Staphylococcus aureus SAUSA300_1299 TelA-like protein SAUSA300_1299

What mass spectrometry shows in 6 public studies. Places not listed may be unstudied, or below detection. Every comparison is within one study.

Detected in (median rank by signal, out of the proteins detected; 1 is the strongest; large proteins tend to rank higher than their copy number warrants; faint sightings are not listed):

* cultured cells  #590 of 1400 (6 studies, 330 to 750)

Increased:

* Staphylococcus aureus USA300 Lac (JE2) cells; 6 µM L15 (5 h) vs DMSO: 3.1-fold (n=4)
* cells of Staphylococcus aureus USA300 LAC grown in TSB; 16 h vs 3 h of growth: 1.9-fold (n=4)
* secreted proteins from Staphylococcus aureus USA300 LAC cultures grown in TSB; 16 h vs 3 h of growth: 2.8-fold (n=4)
* Staphylococcus aureus JE2 (MRSA) cultures grown on agar; growth on bovine serum vs growth on BHI: 2.8-fold (n=5)

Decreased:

* Staphylococcus aureus JE2 (MRSA) cultures grown on agar; growth in milk vs growth on bovine serum: 1.9-fold (n=5)